## Rattus norvegicus Psmd3 (Proteasome (Prosome, macropain) 26S subunit, non-ATPase, 3)

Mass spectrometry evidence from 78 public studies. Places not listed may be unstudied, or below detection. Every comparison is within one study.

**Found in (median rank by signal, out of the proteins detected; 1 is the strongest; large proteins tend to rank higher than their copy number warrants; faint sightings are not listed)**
- spermatids | no. 150 of 4200 (1 study)
- spermatocytes | no. 160 of 4300 (1 study)
- oligodendrocyte precursor cells | no. 160 of 3400 (1 study)
- Sertoli cells | no. 220 of 4400 (1 study)
- neurointermediate lobe of pituitary | no. 370 of 7400 (2 studies, 340 to 400)
- heart primordium | no. 370 of 7200 (1 study)
- primitive heart tube | no. 390 of 7100 (1 study)
- INS-1E cells | no. 380 of 6300 (2 studies, 170 to 590)
- R28 cells | no. 320 of 4200 (1 study)
- thymus | no. 360 of 3800 (1 study)
- INS-1 cells | no. 460 of 5000 (1 study)
- cultured neuronal cells | no. 520 of 6300 (1 study)
- RCS cells | no. 400 of 3400 (1 study)
- heart left ventricle | no. 440 of 3300 (3 studies, 400 to 840)
- right atrium | no. 600 of 5700 (1 study)
- left atrium | no. 600 of 5600 (1 study)
- medial prefrontal cortex | no. 540 of 4500 (1 study)
- astrocytes | no. 490 of 3700 (1 study)
- NR8383 cells | no. 630 of 6000 (1 study)
- cortical neurons | no. 480 of 3300 (2 studies, 370 to 580)
- PC12 cells | no. 520 of 3700 (2 studies, 370 to 670)
- cardiomyocytes | no. 560 of 4000 (3 studies, 520 to 1200)
- frontal cortex | no. 670 of 5800 (2 studies, 560 to 780)
- nucleus accumbens | no. 680 of 5900 (2 studies, 590 to 780)
- medial amygdala | no. 600 of 4500 (1 study)
- cardiac fibroblasts | no. 520 of 2800 (1 study)
- cerebellum molecular layer | no. 760 of 5100 (1 study)
- cardiomyocyte-neuron co-culture | no. 540 of 2500 (1 study)
- cerebellar white matter | no. 820 of 4900 (1 study)
- left ventricle | no. 910 of 5400 (1 study)
- right ventricle | no. 940 of 5300 (1 study)
- ovary | no. 630 of 2400 (1 study)
- lung | no. 1200 of 7600 (2 studies, 810 to 1600)
- hippocampus | no. 930 of 4400 (9 studies, middle half 560 to 1200)
- biotube graft | no. 620 of 1600 (1 study)
- liver | no. 950 of 3500 (7 studies, 200 to 1300)
- testis | no. 1100 of 4400 (2 studies, 1000 to 1100)
- trigeminal ganglion | no. 1100 of 4800 (1 study)
- kidney tubules | no. 1300 of 5900 (1 study)
- submandibular gland | no. 1200 of 4700 (1 study)
- neocortex | no. 980 of 3300 (1 study)
- liver microtissues | no. 550 of 880 (1 study)
- primary hepatocytes | no. 860 of 2200 (1 study)
- bone marrow mesenchymal stromal cells | no. 1600 of 7300 (1 study)
- skeletal muscle | no. 1200 of 3400 (1 study)
- glomerulus | no. 1600 of 6200 (1 study)
- brain | no. 1200 of 3600 (4 studies, 1000 to 1600)
- kidney | no. 1500 of 5100 (3 studies, 1400 to 1600)
- ependymal cells | no. 740 of 1100 (1 study)
- heart | no. 1000 of 2100 (7 studies, 510 to 1200)
- atrial cardiomyocytes | no. 1500 of 4400 (1 study)
- colon | no. 1000 of 1800 (1 study)
- spinal cord | no. 2000 of 6700 (2 studies, 1400 to 2600)
- cochlea | no. 1300 of 2000 (1 study)

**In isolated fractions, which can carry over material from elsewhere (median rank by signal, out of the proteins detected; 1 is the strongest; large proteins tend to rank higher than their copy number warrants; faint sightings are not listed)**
- brain, synaptic vesicles | no. 180 of 3200 (1 study)
- INS-1E cells, cytoplasm | no. 340 of 6800 (1 study)
- liver, microsomes | no. 550 of 5400 (1 study)
- L6 myoblasts, membranes | no. 730 of 6200 (1 study)
- frontal cortex, synaptosomes | no. 810 of 6700 (1 study)
- INS-1E cells, membranes | no. 1100 of 9300 (1 study)
- cultured neuronal cells, culture medium | no. 610 of 2900 (1 study)
- INS-1E cells, nucleus | no. 2400 of 9300 (1 study)

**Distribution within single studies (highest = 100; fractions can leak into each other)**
- fractions of INS-1E cells: cytoplasm 100, whole 39, membranes 18, nucleus 8

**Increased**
- 7-day myotubes vs undifferentiated myoblasts, in membrane-enriched fraction of rat L6 myoblast cell line differentiated into myotubes: 1.4x (n=3)

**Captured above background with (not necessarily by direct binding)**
- PDE2A2-mCherry pull-down vs mCherry alone, in RFP-Trap pull-downs from neonatal rat ventricular myocytes: 4.5x (n=3)
- PDE3A1-mCherry pull-down vs mCherry alone, in RFP-Trap pull-downs from neonatal rat ventricular myocytes: 55x (n=3)
- PDE3A2-mCherry pull-down vs mCherry alone, in RFP-Trap pull-downs from neonatal rat ventricular myocytes: 4.3x (n=3)

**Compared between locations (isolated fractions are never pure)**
- defect callus with scaffold vs contralateral bone, diabetic rats, 21 days, in femoral bone tissue of rats: 1.3x lower (n=4)
- cytoplasm vs total lysate, in Rattus norvegicus INS-1E cells: 1.9x higher (n=3)
- membrane fraction vs total lysate, in Rattus norvegicus INS-1E cells: 2.5x lower (n=3)
- nucleus vs total lysate, in Rattus norvegicus INS-1E cells: 5.4x lower (n=3)
- left atrium vs left ventricle, in heart tissue of rats: 1.5x higher (n=3)
- right atrium vs right ventricle, in heart tissue of rats: 1.6x higher (n=3)